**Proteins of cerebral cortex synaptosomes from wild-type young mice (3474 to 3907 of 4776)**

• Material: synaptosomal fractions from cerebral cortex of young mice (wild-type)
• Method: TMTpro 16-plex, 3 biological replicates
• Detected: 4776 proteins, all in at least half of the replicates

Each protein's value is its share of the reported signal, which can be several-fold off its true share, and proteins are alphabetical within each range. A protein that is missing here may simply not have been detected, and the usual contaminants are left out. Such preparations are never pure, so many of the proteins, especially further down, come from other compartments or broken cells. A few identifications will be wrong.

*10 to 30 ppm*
gene,description,annotated in
Aarsd1,Alanyl-tRNA editing protein Aarsd1,cytoplasm
Abca7/Abca1,ATP-binding cassette sub-family A member 7,cell membrane and Golgi
Abcg1,ATP-binding cassette sub-family G member 1,endoplasmic reticulum and Golgi
Abhd17a,Alpha/beta hydrolase domain-containing protein 17A,cell membrane and endosome membrane
Abhd17b,Alpha/beta hydrolase domain-containing protein 17B,cell membrane and recycling endosome membrane
Abi3,ABI gene family member 3,cytoplasm
Abl1,Tyrosine-protein kinase ABL1,cytoplasm and cytoskeleton
Acbd6,Acyl-CoA-binding domain-containing protein 6,cytoplasm and nucleus
Ace,Angiotensin-converting enzyme,cell membrane and cytoplasm
Acp6,Lysophosphatidic acid phosphatase type 6,mitochondrion
Acy1,Aminoacylase-1,cytoplasm
Adcyap1r1,Pituitary adenylate cyclase-activating polypeptide type I receptor,cell membrane
Adgra1,Adhesion G protein-coupled receptor A1,membrane
Ago2,Protein argonaute-2,cytoplasm and p-body
Agtpbp1,Cytosolic carboxypeptidase 1,cytoplasm and cytosol
Aimp1,Aminoacyl tRNA synthase complex-interacting multifunctional protein 1,nucleus and cytoplasm
Alad,Delta-aminolevulinic acid dehydratase,cytoplasm and cytosol
Alg1,Chitobiosyldiphosphodolichol beta-mannosyltransferase,endoplasmic reticulum
Ankh,Mineralization regulator ANKH,cell membrane
Anxa4,Annexin A4,zymogen granule membrane
Ap4e1,AP-4 complex subunit epsilon-1,Golgi
Arhgap25,Rho GTPase-activating protein 25,
Arhgef1,Rho guanine nucleotide exchange factor 1,cytoplasm and membrane
Ark2n,Protein ARK2N,nucleus
Arpp21,cAMP-regulated phosphoprotein 21,cytoplasm
As3mt,Arsenite methyltransferase,cytoplasm and cytosol
Ascc3,Activating signal cointegrator 1 complex subunit 3,nucleus and cytoplasm
Asic2,Acid-sensing ion channel 2,cell membrane
Asphd1,Aspartate beta-hydroxylase domain-containing protein 1,membrane
Atg2a,Autophagy-related protein 2 homolog A,preautophagosomal structure membrane and lipid droplet
Atp6v1g2,V-type proton ATPase subunit G 2,melanosome and cytoplasmic vesicle
Atpaf2,ATP synthase mitochondrial F1 complex assembly factor 2,mitochondrion
B3galt6,"Beta-1,3-galactosyltransferase 6",Golgi
B3gat3,Galactosylgalactosylxylosylprotein 3-beta-glucuronosyltransferase 3,Golgi
B4gat1,"Beta-1,4-glucuronyltransferase 1",Golgi
Bag1,BAG family molecular chaperone regulator 1,nucleus and cytoplasm
Bag2,BAG family molecular chaperone regulator 2,
Bax,Apoptosis regulator BAX,mitochondrion and cytoplasm
Bet1,BET1 homolog,endoplasmic reticulum and Golgi
Bicd2,Protein bicaudal D homolog 2,Golgi and cytoplasm
Bmerb1,bMERB domain-containing protein 1,
C1qb,Complement C1q subcomponent subunit B,secreted and cell surface
Ca14,Carbonic anhydrase 14,membrane
Cacnb2,Voltage-dependent L-type calcium channel subunit beta-2,cell membrane and sarcolemma
Cars2,"Probable cysteine--tRNA ligase, mitochondrial",mitochondrion
Cbl,E3 ubiquitin-protein ligase CBL,cytoplasm and cell membrane
Cbs,Cystathionine beta-synthase,cytoplasm and nucleus
Ccs,Copper chaperone for superoxide dismutase,cytoplasm
Cd82,CD82 antigen,cell membrane and cytoplasmic vesicle
Cdc23,Cell division cycle protein 23 homolog,
Cdc42ep4,Cdc42 effector protein 4,endomembrane system and cytoplasm
Cdh20,Cadherin-20,cell membrane
Cdk14,Cyclin-dependent kinase 14,cell membrane and cytoplasm
Cdk5rap3,CDK5 regulatory subunit-associated protein 3,endoplasmic reticulum and cytoplasm
Cdv3,Protein CDV3,cytoplasm
Cemip2,Cell surface hyaluronidase,cell membrane
Chmp6,Charged multivesicular body protein 6,endomembrane system and endosome membrane
Chrm1,Muscarinic acetylcholine receptor M1,cell membrane and postsynaptic cell membrane
Chrm4,Muscarinic acetylcholine receptor M4,cell membrane and postsynaptic cell membrane
Chsy3,Chondroitin sulfate synthase 3,Golgi
Ciapin1,Anamorsin,cytoplasm and nucleus
Cisd3,"CDGSH iron-sulfur domain-containing protein 3, mitochondrial",mitochondrion
Clcn2,Chloride channel protein 2,cell membrane and myelin membrane
Clcn7,H(+)/Cl(-) exchange transporter 7,lysosome
Cnbp,CCHC-type zinc finger nucleic acid binding protein,nucleus and cytoplasm
Cnih2,Protein cornichon homolog 2,endoplasmic reticulum and postsynaptic density
Cnnm4,Metal transporter CNNM4,cell membrane
Cnot10,CCR4-NOT transcription complex subunit 10,cytoplasm and nucleus
Cnot9,CCR4-NOT transcription complex subunit 9,nucleus and cytoplasm
Cnst,Consortin,cell membrane and Golgi
Cntnap4,Contactin-associated protein-like 4,presynaptic cell membrane
Commd7,COMM domain-containing protein 7,cytoplasmic vesicle
Commd9,COMM domain-containing protein 9,nucleus and cytoplasmic vesicle
Coq4,"Ubiquinone biosynthesis protein COQ4 homolog, mitochondrial",mitochondrion
Coq6,"Ubiquinone biosynthesis monooxygenase COQ6, mitochondrial",mitochondrion and Golgi
Coq7,"NADPH-dependent 3-demethoxyubiquinone 3-hydroxylase, mitochondrial",mitochondrion
Coq8b,"Atypical kinase COQ8B, mitochondrial",mitochondrion and cytoplasm
Cp,Ceruloplasmin,secreted
Crbn,Protein cereblon,cytoplasm and nucleus
Creg2,Protein CREG2,secreted
Crip2,Cysteine-rich protein 2,
Crppa,D-ribitol-5-phosphate cytidylyltransferase,cytoplasm and cytosol
Csad,Cysteine sulfinic acid decarboxylase,
Csk,Tyrosine-protein kinase CSK,cytoplasm and cell membrane
Csnk1g3/Csnk1g1,Casein kinase I isoform gamma-3,cytoplasm
Ctdp1,RNA polymerase II subunit A C-terminal domain phosphatase,nucleus and cytoplasm
Ctu1,Cytoplasmic tRNA 2-thiolation protein 1,cytoplasm
Cystm1,Cysteine-rich and transmembrane domain-containing protein 1,membrane
Dact3,Dapper homolog 3,
Dapk1,Death-associated protein kinase 1,
Dcun1d3,DCN1-like protein 3,cell membrane and cytoplasm
Dcx/Dclk2,Neuronal migration protein doublecortin,cytoplasm and cell projection
Ddn,Dendrin,cell projection and dendritic spine membrane
Ddr1,Epithelial discoidin domain-containing receptor 1,cell membrane
Degs1,Sphingolipid delta(4)-desaturase DES1,mitochondrion and endoplasmic reticulum
Depdc5,GATOR1 complex protein DEPDC5,lysosome and cytoplasm
Deptor,DEP domain-containing mTOR-interacting protein,lysosome
Derl1,Derlin-1,endoplasmic reticulum
Dhrs13,Dehydrogenase/reductase SDR family member 13,secreted
Dhx9,ATP-dependent RNA helicase A,nucleus and nucleoplasm
Dnajc27,DnaJ homolog subfamily C member 27,nucleus
Doc2b/Rph3a,Double C2-like domain-containing protein beta,cytoplasm and cytoplasmic granule
Dtx3,Probable E3 ubiquitin-protein ligase DTX3,cytoplasm
Edil3,EGF-like repeat and discoidin I-like domain-containing protein 3,secreted
Ednrb,Endothelin receptor type B,cell membrane
Eif2a,Eukaryotic translation initiation factor 2A,
Eif2b2,Translation initiation factor eIF2B subunit beta,cytoplasm and cytosol
Eif2b4,Translation initiation factor eIF2B subunit delta,cytoplasm and cytosol
Eif2b5,Translation initiation factor eIF2B subunit epsilon,cytoplasm and cytosol
Eif3m,Eukaryotic translation initiation factor 3 subunit M,cytoplasm
Eif4enif1,Eukaryotic translation initiation factor 4E transporter,cytoplasm and nucleus
Eif6,Eukaryotic translation initiation factor 6,cytoplasm and nucleus
Elmo1,Engulfment and cell motility protein 1,cytoplasm and cell membrane
Enc1,Ectoderm-neural cortex protein 1,nucleus and cytoplasm
Enpp4,Bis(5'-adenosyl)-triphosphatase enpp4,cell membrane
Entpd2,Ectonucleoside triphosphate diphosphohydrolase 2,cell membrane
Entpd6,Ectonucleoside triphosphate diphosphohydrolase 6,Golgi and secreted
Epb41l4b,Band 4.1-like protein 4B,cytoplasm and cell junction
Ephb1/Ephb3,Ephrin type-B receptor 1,cell membrane and early endosome membrane
Ephb6,Ephrin type-B receptor 6,cell membrane and secreted
Ephx2,Bifunctional epoxide hydrolase 2,cytoplasm and peroxisome
Erg28,Ergosterol biosynthetic protein 28 homolog,endoplasmic reticulum
Etnk1,Ethanolamine kinase 1,cytoplasm
Evi5,Ecotropic viral integration site 5 protein,nucleus and cytoplasm
Extl3,Exostosin-like 3,endoplasmic reticulum and Golgi
Fads6,Fatty acid desaturase 6,membrane
Fam210b,"Protein FAM210B, mitochondrial",mitochondrion
Fastkd2,"FAST kinase domain-containing protein 2, mitochondrial",mitochondrion
Fbxl15,F-box/LRR-repeat protein 15,cytoplasm
Fbxl4,F-box/LRR-repeat protein 4,cytoplasm and nucleus
Fcho2,F-BAR domain only protein 2,membrane and clathrin-coated pit
Fer,Tyrosine-protein kinase Fer,cytoplasm and cytoskeleton
Fez1,Fasciculation and elongation protein zeta-1,cytoplasm and cytoskeleton
Fga,Fibrinogen alpha chain,secreted
Fgd4,"FYVE, RhoGEF and PH domain-containing protein 4",cytoplasm and cytoskeleton
Fgfr1/Fgfr3,Fibroblast growth factor receptor 1,cell membrane and nucleus
Fkbpl,FK506-binding protein-like,
Fmnl3/Rabep1/Dctn2,Formin-like protein 3,cytoplasm and cell membrane
Fn3k,Fructosamine-3-kinase,
Fndc3a,Fibronectin type-III domain-containing protein 3A,Golgi
Foxred1,FAD-dependent oxidoreductase domain-containing protein 1,mitochondrion
Fut8,"Alpha-(1,6)-fucosyltransferase",Golgi
Fxyd7,FXYD domain-containing ion transport regulator 7,cell membrane
Gabra4,Gamma-aminobutyric acid receptor subunit alpha-4,cell membrane and postsynaptic cell membrane
Gale,UDP-glucose 4-epimerase,
Galnt16,Polypeptide N-acetylgalactosaminyltransferase 16,Golgi
Garem1,GRB2-associated and regulator of MAPK protein,
Gatb,"Glutamyl-tRNA(Gln) amidotransferase subunit B, mitochondrial",mitochondrion
Gclm,Glutamate--cysteine ligase regulatory subunit,
Gfra1,GDNF family receptor alpha-1,cell membrane and Golgi
Gid8,Glucose-induced degradation protein 8 homolog,cytoplasm and nucleus
Gjb6,Gap junction beta-6 protein,cell membrane and cell junction
Glipr2,Golgi-associated plant pathogenesis-related protein 1,Golgi
Glmn,Glomulin,
Gmfb,Glia maturation factor beta,
Gng4,Guanine nucleotide-binding protein G(I)/G(S)/G(O) subunit gamma-4,cell membrane
Golm1,Golgi membrane protein 1,Golgi
Gpr17,Uracil nucleotide/cysteinyl leukotriene receptor,cell membrane
Gsdme,Gasdermin-E,cell membrane and cytoplasm
Gtpbp3,"5-taurinomethyluridine-[tRNA] synthase subunit GTPB3, mitochondrial",mitochondrion
H1-5,Histone H1.5,nucleus and chromosome
H3-3a,Histone H3.3,nucleus and chromosome
H4c1,Histone H4,nucleus and chromosome
Hbs1l,HBS1-like protein,cytoplasm
Hid1,Protein HID1,cytoplasm and Golgi
Hm13,Signal peptide peptidase,endoplasmic reticulum and membrane
Hmbs,Porphobilinogen deaminase,cytoplasm and cytosol
Hnrnpl,Heterogeneous nuclear ribonucleoprotein L,nucleus and nucleoplasm
Hrh1,Histamine H1 receptor,cell membrane
Hsd17b7,3-keto-steroid reductase/17-beta-hydroxysteroid dehydrogenase 7,endoplasmic reticulum
Hspa13,Heat shock 70 kDa protein 13,microsome and endoplasmic reticulum
Hspbp1,Hsp70-binding protein 1,
Igf2r,Cation-independent mannose-6-phosphate receptor,Golgi and endosome membrane
Igsf3,Immunoglobulin superfamily member 3,membrane
Igsf9b,Protein turtle homolog B,cell membrane and postsynaptic cell membrane
Ikbkb,Inhibitor of nuclear factor kappa-B kinase subunit beta,cytoplasm and nucleus
Ilf2,Interleukin enhancer-binding factor 2,nucleus and nucleolus
Inpp5e,Phosphatidylinositol polyphosphate 5-phosphatase type IV,cytoplasm and cytoskeleton
Irs2,Insulin receptor substrate 2,cytoplasm and cytosol
Itga5,Integrin alpha-5,cell membrane and cell junction
Jak1,Tyrosine-protein kinase JAK1,endomembrane system
Jam2,Junctional adhesion molecule B,cell membrane and cell junction
Josd2,Josephin-2,cytoplasm and cytosol
Kcnh1,Voltage-gated delayed rectifier potassium channel KCNH1,cell membrane and nucleus
Kcnh7,Voltage-gated inwardly rectifying potassium channel KCNH7,cell membrane
Kctd13/Kctd10,BTB/POZ domain-containing adapter for CUL3-mediated RhoA degradation protein 1,nucleus
Kctd3,BTB/POZ domain-containing protein KCTD3,cell membrane
Klc3/Klc4/Klc1,Kinesin light chain 3,cytoplasm and cytoskeleton
Kpna6,Importin subunit alpha-7,cytoplasm
Kptn,KICSTOR complex protein kaptin,lysosome and cell projection
Kyat3,Kynurenine--oxoglutarate transaminase 3,
Lbr,Delta(14)-sterol reductase LBR,nucleus and cytoplasm
Lifr,Leukemia inhibitory factor receptor,cell membrane and secreted
Lipt2,"Octanoyl-[acyl-carrier-protein]:protein N-octanoyltransferase LIPT2, mitochondrial",mitochondrion
Lman2l,VIP36-like protein,endoplasmic reticulum and Golgi
Lmbrd1,Lysosomal cobalamin transport escort protein LMBD1,endoplasmic reticulum and lysosome
Lpcat1,Lysophosphatidylcholine acyltransferase 1,endoplasmic reticulum and Golgi
Lpcat4,Lysophospholipid acyltransferase LPCAT4,endoplasmic reticulum
Lrfn3,Leucine-rich repeat and fibronectin type-III domain-containing protein 3,cell membrane and cell projection
Lrrn1,Leucine-rich repeat neuronal protein 1,membrane
Luc7l3,Luc7-like protein 3,nucleus
Lzic,Protein LZIC,
Lztr1,Leucine-zipper-like transcriptional regulator 1,endomembrane system and recycling endosome
Maco1,Macoilin,rough endoplasmic reticulum membrane and nucleus
Man2b1,Lysosomal alpha-mannosidase,lysosome
Maneal,"Glycoprotein endo-alpha-1,2-mannosidase-like protein",Golgi
Map2k2,Dual specificity mitogen-activated protein kinase kinase 2,cytoplasm and membrane
Map3k4,Mitogen-activated protein kinase kinase kinase 4,cytoplasm and perinuclear region
Map9,Microtubule-associated protein 9,cytoplasm and cytoskeleton
Mast4,Microtubule-associated serine/threonine-protein kinase 4,cytoplasm
Matn4,Matrilin-4,secreted
Mcee,"Methylmalonyl-CoA epimerase, mitochondrial",mitochondrion
Mcub,"Calcium uniporter regulatory subunit MCUb, mitochondrial",mitochondrion
Meak7,MTOR-associated protein MEAK7,membrane and cytoplasm
Mesd,LRP chaperone MESD,endoplasmic reticulum
Metap2,Methionine aminopeptidase 2,cytoplasm
Mettl13,eEF1A lysine and N-terminal methyltransferase,cytoplasm and nucleus
Mfsd4a,Major facilitator superfamily domain-containing protein 4A,membrane
Mfsd6,Major facilitator superfamily domain-containing protein 6,membrane
Mical1,[F-actin]-monooxygenase MICAL1,cytoplasm and cytoskeleton
Mief1,Mitochondrial dynamics protein MID51,mitochondrion
Mlst8,Target of rapamycin complex subunit LST8,lysosome and cytoplasm
Mmp16,Matrix metalloproteinase-16,cell membrane
Mms19,MMS19 nucleotide excision repair protein homolog,nucleus and cytoplasm
Mobp,Myelin-associated oligodendrocyte basic protein,cytoplasm and perinuclear region
Morn4,MORN repeat-containing protein 4,cytoplasm and cell projection
Mrpl27,Large ribosomal subunit protein bL27m,mitochondrion
Mrpl28,Large ribosomal subunit protein bL28m,mitochondrion
Mrps31,Small ribosomal subunit protein mS31,mitochondrion
Mrtfb,Myocardin-related transcription factor B,nucleus
Mtap,S-methyl-5'-thioadenosine phosphorylase,cytoplasm and nucleus
Mtcl1,Microtubule cross-linking factor 1,lateral cell membrane and apical cell membrane
Mtfmt,"Methionyl-tRNA formyltransferase, mitochondrial",mitochondrion
Mtmr7,Phosphatidylinositol-3-phosphate phosphatase MTMR7,cytoplasm and endomembrane system
Mto1,"5-taurinomethyluridine-[tRNA] synthase subunit MTO1, mitochondrial",mitochondrion
Mtr,Methionine synthase,cytoplasm
Mul1,Mitochondrial ubiquitin ligase activator of NFKB 1,mitochondrion and peroxisome
Myl12b,Myosin regulatory light chain 12B,
Naa35,"N-alpha-acetyltransferase 35, NatC auxiliary subunit",cytoplasm
Nans,N-acetylneuraminate-9-phosphate synthase,cytoplasm
Nars2,Asparaginyl-tRNA synthetase,mitochondrion
Nat8l,N-acetylaspartate synthetase,cytoplasm and microsome membrane
Ndufa1,NADH dehydrogenase [ubiquinone] 1 alpha subcomplex subunit 1,mitochondrion
Ndufaf6,"NADH dehydrogenase (ubiquinone) complex I, assembly factor 6",mitochondrion
Ndufb4,NADH dehydrogenase [ubiquinone] 1 beta subcomplex subunit 4,mitochondrion
Neu1,Sialidase-1,lysosome and cell membrane
Nf2,Merlin,cell membrane and cell projection
Nkiras2,NF-kappa-B inhibitor-interacting Ras-like protein 2,cytoplasm
Nme3,Nucleoside diphosphate kinase 3,mitochondrion and cytoplasm
Nme7,Nucleoside diphosphate kinase homolog 7,cytoplasm and cytoskeleton
Nos1ap,Carboxyl-terminal PDZ ligand of neuronal nitric oxide synthase protein,cell projection and filopodium
Nsg1,Neuronal vesicle trafficking-associated protein 1,membrane and Golgi
Nt5c3b,7-methylguanosine phosphate-specific 5'-nucleotidase,cytoplasm
Nub1,NEDD8 ultimate buster 1,nucleus
Nudcd1,NudC domain-containing protein 1,cytoplasm and nucleus
Nudcd3,NudC domain-containing protein 3,
Nudt17,m7GpppN-mRNA hydrolase NUDT17,
Numa1,Nuclear mitotic apparatus protein 1,nucleus and nucleoplasm
Ogfod1,Prolyl 3-hydroxylase OGFOD1,cytoplasm and nucleus
Osbpl11,Oxysterol-binding protein-related protein 11,late endosome membrane and Golgi
Osbpl9,Oxysterol-binding protein-related protein 9,late endosome membrane and Golgi
P2ry12,P2Y purinoceptor 12,cell membrane
Pacsin3,Protein kinase C and casein kinase II substrate protein 3,cytoplasm and cell membrane
Pafah1b3,Platelet-activating factor acetylhydrolase IB subunit alpha1,cytoplasm
Pald1,Paladin,cytoplasm and cytosol
Pank2,"Pantothenate kinase 2, mitochondrial",cytoplasm and cytosol
Pard3,Partitioning defective 3 homolog,cytoplasm and endomembrane system
Parl,"Presenilin-associated rhomboid-like protein, mitochondrial",mitochondrion and nucleus
Pcdh8,Protocadherin-8,cell membrane and cell projection
Pcnx2,Pecanex-like protein 2,membrane
Pcp4,Calmodulin regulator protein PCP4,
Pdcd10,Programmed cell death protein 10,cytoplasm and Golgi
Pde12,"2',5'-phosphodiesterase 12",mitochondrion
Pde9a,"High affinity cGMP-specific 3',5'-cyclic phosphodiesterase 9A",cell projection and ruffle membrane
Pdzrn3,E3 ubiquitin-protein ligase PDZRN3,synapse and cytoplasm
Pex6,Peroxisomal ATPase PEX6,cytoplasm and cytosol
Pgm2,Phosphopentomutase,cytoplasm and cytosol
Pkn2,Serine/threonine-protein kinase N2,cytoplasm and nucleus
Plcd1,"1-phosphatidylinositol 4,5-bisphosphate phosphodiesterase delta-1",
Plekhb1,Pleckstrin homology domain-containing family B member 1,membrane and cytoplasm
Plpp6,Polyisoprenoid diphosphate/phosphate phosphohydrolase PLPP6,endoplasmic reticulum and nucleus
Pnkd,Probable thioesterase PNKD,cell membrane and mitochondrion
Polr2b,DNA-directed RNA polymerase II subunit RPB2,nucleus
Ppip5k1/Ppip5k2,Inositol hexakisphosphate and diphosphoinositol-pentakisphosphate kinase 1,cytoplasm and cytosol
Ppp1r16a,Protein phosphatase 1 regulatory subunit 16A,cell membrane
Ppp6r1,Serine/threonine-protein phosphatase 6 regulatory subunit 1,cytoplasm
Praf2,PRA1 family protein 2,endosome membrane
Prkab2,5'-AMP-activated protein kinase subunit beta-2,
Prph/Vim,Peripherin,cytoplasm and cytoskeleton
Prrc2b,Protein PRRC2B,
Psd2,PH and SEC7 domain-containing protein 2,cell membrane and cell projection
Psme2,Proteasome activator complex subunit 2,
Ptdss2,Phosphatidylserine synthase 2,endoplasmic reticulum and membrane
Pten,"Phosphatidylinositol 3,4,5-trisphosphate 3-phosphatase and dual-specificity protein phosphatase PTEN",cytoplasm and nucleus
Ptpn2,Tyrosine-protein phosphatase non-receptor type 2,endoplasmic reticulum and nucleus
Ptpn3,Tyrosine-protein phosphatase non-receptor type 3,cell membrane and cytoplasm
Puf60,Poly(U)-binding-splicing factor PUF60,nucleus
Pycr3,Pyrroline-5-carboxylate reductase 3,cytoplasm
Q3UE31,Uncharacterized protein KIAA0930 homolog,
Q8WUR0,Protein C19orf12 homolog,mitochondrion and endoplasmic reticulum
Q9CYI0,Protein Njmu-R1,
Raf1,RAF proto-oncogene serine/threonine-protein kinase,cytoplasm and cell membrane
Ralgapa2,Ral GTPase-activating protein subunit alpha-2,cytoplasm
Ranbp2,E3 SUMO-protein ligase RanBP2,nucleus and nuclear pore complex
Rbm12,RNA-binding protein 12,nucleus
Rcc2,Protein RCC2,nucleus and nucleolus
Rell1,RELT-like protein 1,cell membrane
Rexo2,"Oligoribonuclease, mitochondrial",mitochondrion and cytoplasm
Rftn1,Raftlin,cell membrane and cytoplasm
Rgma,Repulsive guidance molecule A,cell membrane
Rimoc1,RAB7A-interacting MON1-CCZ1 complex subunit 1,cytoplasm and cytosol
Rims3,Regulating synaptic membrane exocytosis protein 3,synapse
Rint1,RAD50-interacting protein 1,cytoplasm and endoplasmic reticulum
Ripor1,Rho family-interacting cell polarization regulator 1,cytoplasm and Golgi
Rmc1,Regulator of MON1-CCZ1 complex,lysosome and late endosome membrane
Rnf112,RING finger protein 112,membrane and cytoplasm
Rnf150,RING finger protein 150,membrane
Rnf20,E3 ubiquitin-protein ligase BRE1A,nucleus
Rnf31,E3 ubiquitin-protein ligase RNF31,cytoplasm
Rpl29,Large ribosomal subunit protein eL29,cytoplasm
Rpl32,Large ribosomal subunit protein eL32,cytoplasm
Rpl34,Large ribosomal subunit protein eL34,cytoplasm and cytosol
Rplp1,Large ribosomal subunit protein P1,
Rps12,Small ribosomal subunit protein eS12,nucleus and nucleolus
Rps18,Small ribosomal subunit protein uS13,cytoplasm
Rps6kb1,Ribosomal protein S6 kinase beta-1,cytoplasm and synapse
Sdcbp,Syntenin-1,cell junction and focal adhesion
Sec61a2,Protein transport protein Sec61 subunit alpha isoform 2,endoplasmic reticulum
Selenow,Selenoprotein W,cytoplasm
Sema5a,Semaphorin-5A,membrane
Serpinb1a,Leukocyte elastase inhibitor A,secreted and cytoplasm
Setd3,Actin-histidine N-methyltransferase,cytoplasm and nucleus
Sgpl1,Sphingosine-1-phosphate lyase 1,endoplasmic reticulum
Sh2d3c/Mapk8ip3,SH2 domain-containing protein 3C,cytoplasm and cell membrane
Sh3bgrl,Adapter Sh3bgrl,cytoplasm and cytosol
Sh3bgrl3,SH3 domain-binding glutamic acid-rich-like protein 3,cytoplasm and cytosol
Sh3pxd2b,SH3 and PX domain-containing protein 2B,cytoplasm and cell projection
Shfl,Shiftless antiviral inhibitor of ribosomal frameshifting protein homolog,cytoplasm and nucleus
Shtn1,Shootin-1,perikaryon and cell projection
Sidt1,SID1 transmembrane family member 1,membrane
Skic8,Superkiller complex protein 8,nucleus and cytoplasm
Slc10a4,Sodium/bile acid cotransporter 4,cell membrane
Slc25a19,Mitochondrial thiamine pyrophosphate carrier,mitochondrion
Slc25a24,Mitochondrial adenyl nucleotide antiporter SLC25A24,mitochondrion
Slc25a26,Mitochondrial S-adenosylmethionine carrier protein,mitochondrion
Slc25a35,Solute carrier family 25 member 35,mitochondrion
Slc25a40,Mitochondrial glutathione transporter SLC25A40,mitochondrion
Slc29a2,Equilibrative nucleoside transporter 2,apical cell membrane and basolateral cell membrane
Slc30a10,Calcium/manganese antiporter SLC30A10,cell membrane and Golgi
Slc7a14,Solute carrier family 7 member 14,lysosome
Slit1,Slit homolog 1 protein,secreted
Smad1/Smad5/Smad2,Mothers against decapentaplegic homolog 1,cytoplasm and nucleus
Sntb1,Beta-1-syntrophin,cell membrane and sarcolemma
Snx13,Sorting nexin-13,early endosome membrane
Snx32,Sorting nexin-32,
Sod3,Extracellular superoxide dismutase [Cu-Zn],secreted and extracellular space
Spata2l,Spermatogenesis-associated protein 2-like protein,
Specc1l,Cytospin-A,cytoplasm and cytoskeleton
Sphk2,Sphingosine kinase 2,lysosome and cytoplasm
Spire1,Protein spire homolog 1,cytoplasm and cytoskeleton
Sppl2a,Signal peptide peptidase-like 2A,late endosome membrane and lysosome
Spred2,"Sprouty-related, EVH1 domain-containing protein 2",cell membrane and cytoplasmic vesicle
Stk38l,Serine/threonine-protein kinase 38-like,cytoplasm and cytoskeleton
Stmn2,Stathmin-2,cytoplasm and perinuclear region
Stmn4,Stathmin-4,Golgi and cell projection
Stx5,Syntaxin-5,endoplasmic reticulum and Golgi
Svip,Small VCP/p97-interacting protein,membrane and smooth endoplasmic reticulum membrane
Tacc2,Transforming acidic coiled-coil-containing protein 2,cytoplasm and nucleus
Tamalin,General receptor for phosphoinositides 1-associated scaffold protein,cytoplasm and perinuclear region
Tbce,Tubulin-specific chaperone E,cytoplasm and cytoskeleton
Tbl1xr1,F-box-like/WD repeat-containing protein TBL1XR1,nucleus
Tbr1,T-box brain protein 1,nucleus
Tceal5/Tceal3,Transcription elongation factor A protein-like 5,nucleus
Tcerg1,Transcription elongation regulator 1,nucleus
Tesc,Calcineurin B homologous protein 3,nucleus and cytoplasm
Tgfbrap1,Transforming growth factor-beta receptor-associated protein 1,cytoplasm and early endosome
Thumpd3,tRNA (guanine(6)-N(2))-methyltransferase THUMP3,cytoplasm
Tiam2,Rho guanine nucleotide exchange factor TIAM2,cytoplasm and cell projection
Timm21,Mitochondrial import inner membrane translocase subunit Tim21,mitochondrion
Tmem132d,Transmembrane protein 132D,membrane
Tmem178a,Transmembrane protein 178A,endoplasmic reticulum
Tmem19,Transmembrane protein 19,membrane
Tmem245,Transmembrane protein 245,membrane
Tmem51,Transmembrane protein 51,membrane
Tmem87a,Transmembrane protein 87A,cell membrane and Golgi
Tmub1,Transmembrane and ubiquitin-like domain-containing protein 1,membrane and postsynaptic cell membrane
Tnfrsf21,Tumor necrosis factor receptor superfamily member 21,cell membrane
Tnks,Poly [ADP-ribose] polymerase tankyrase-1,cytoplasm and Golgi
Tnpo3,Transportin-3,nucleus and cytoplasm
Tnrc6b,Trinucleotide repeat-containing gene 6B protein,cytoplasm and p-body
Tomm6,Mitochondrial import receptor subunit TOM6 homolog,mitochondrion
Top1,DNA topoisomerase 1,nucleus and nucleolus
Tor1a,Torsin-1A,endoplasmic reticulum and nucleus
Tor1aip1,Torsin-1A-interacting protein 1,nucleus
Tpcn1,Two pore calcium channel protein 1,lysosome and endosome membrane
Tpd52l1,Tumor protein D53,
Tph2,Tryptophan 5-hydroxylase 2,
Tra2b,Transformer-2 protein homolog beta,nucleus
Trappc13,Trafficking protein particle complex subunit 13,
Trpc4/Trpc5,Short transient receptor potential channel 4,cell membrane
Trpm1,Transient receptor potential cation channel subfamily M member 1,cell membrane and endoplasmic reticulum
Ttr,Transthyretin,secreted
Tubgcp3,Gamma-tubulin complex component 3,cytoplasm and cytoskeleton
Txndc16,Thioredoxin domain-containing protein 16,secreted and endoplasmic reticulum
Ubap1,Ubiquitin-associated protein 1,cytoplasm and cytosol
Ube2l3,Ubiquitin-conjugating enzyme E2 L3,nucleus and cytoplasm
Ube2q1,Ubiquitin-conjugating enzyme E2 Q1,nucleus and cell projection
Uckl1,Uridine-cytidine kinase-like 1,cytoplasm and nucleus
Ufd1,Ubiquitin recognition factor in ER-associated degradation protein 1,nucleus and cytoplasm
Ulk3,Serine/threonine-protein kinase ULK3,cytoplasm
Unc79,Protein unc-79 homolog,cell membrane
Uqcrq,Cytochrome b-c1 complex subunit 8,mitochondrion
Uros,Uroporphyrinogen-III synthase,cytoplasm and cytosol
Usp11,Ubiquitin carboxyl-terminal hydrolase 11,nucleus and cytoplasm
Vgf,Neurosecretory protein VGF,secreted and cytoplasmic vesicle
Vldlr,Very low-density lipoprotein receptor,membrane and clathrin-coated pit
Vps26c,Vacuolar protein sorting-associated protein 26C,endosome
Vps36,Vacuolar protein-sorting-associated protein 36,cytoplasm and endosome
Washc1,WASH complex subunit 1,early endosome membrane and recycling endosome membrane
Washc4,WASH complex subunit 4,early endosome
Wbp11,WW domain-binding protein 11,nucleus and cytoplasm
Wdr77,Methylosome protein WDR77,nucleus and cytoplasm
Wdr91,WD repeat-containing protein 91,early endosome membrane and late endosome membrane
Xkr6,XK-related protein 6,cell membrane
Xkr7,XK-related protein 7,cell membrane
Xpo6,Exportin-6,nucleus and cytoplasm
Ybx1,Y-box-binding protein 1,cytoplasm and nucleus
Ythdc2,3'-5' RNA helicase YTHDC2,cytoplasm and perinuclear region
Ythdf1/Ythdf3,YTH domain-containing family protein 1,cytoplasm and p-body
Zc3h15,Zinc finger CCCH domain-containing protein 15,cytoplasm and nucleus
Zdhhc8,Palmitoyltransferase ZDHHC8,Golgi and mitochondrion
Zfyve26,Zinc finger FYVE domain-containing protein 26,cytoplasm and cytoskeleton
Zfyve28,Lateral signaling target protein 2 homolog,cytoplasm and cytosol
Znfx1,NFX1-type zinc finger-containing protein 1,mitochondrion and cytoplasm